**Bos taurus DDX3X (RNA helicase) [G5E631]**

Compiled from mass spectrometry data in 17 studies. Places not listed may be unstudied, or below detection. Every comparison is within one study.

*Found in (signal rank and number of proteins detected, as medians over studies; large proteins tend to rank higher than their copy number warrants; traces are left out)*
- MDBK cells (Bos taurus with Caprine alphaherpesvirus 1) — #190 of 3100 (1 study)
- 4-6 cell embryo — #150 of 1600 (1 study)
- MDBK cells — #210 of 3100 (1 study)
- granulosa cells — #270 of 4100 (1 study)
- blastocyst — #230 of 2200 (2 studies, 190 to 270)
- embryo — #300 of 1700 (1 study)
- 8-12 cell embryo — #320 of 1600 (1 study)
- endometrial epithelial cells — #360 of 1700 (1 study)
- peripheral blood lymphocytes — #390 of 1900 (1 study)
- myoblasts — #670 of 4800 (1 study)
- anterior pituitary — #600 of 3800 (1 study)
- oocytes — #290 of 700 (2 studies, 280 to 300)
- milk somatic cells — #670 of 1500 (1 study)
- corpus luteum — #890 of 1700 (1 study)
- testis — #1600 of 4400 (1 study)
- submandibular gland — #1400 of 3100 (1 study)

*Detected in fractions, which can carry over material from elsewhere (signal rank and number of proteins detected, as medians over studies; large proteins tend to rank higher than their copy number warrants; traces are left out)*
- lens cortex, insoluble fraction — #140 of 1200 (1 study)
- oviduct, decellularized extracellular matrix — #480 of 2500 (1 study)
- endometrium, decellularized extracellular matrix — #450 of 1900 (1 study)

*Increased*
- blastocyst vs 8-12 cell stage — pools of 4 in vivo-developed embryos from Holstein donor cows — 2.2× (n=4)

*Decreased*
- conventional differentiation medium vs undifferentiated myoblasts in myoblast medium — primary bovine myoblast lines derived from skeletal muscle and expanded in culture — 1.8× (n=2)

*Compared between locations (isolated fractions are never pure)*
- outer cortex region 2 vs inner cortex — insoluble fraction of lens cortex fiber cells from bovine lenses — 17× higher (n=4)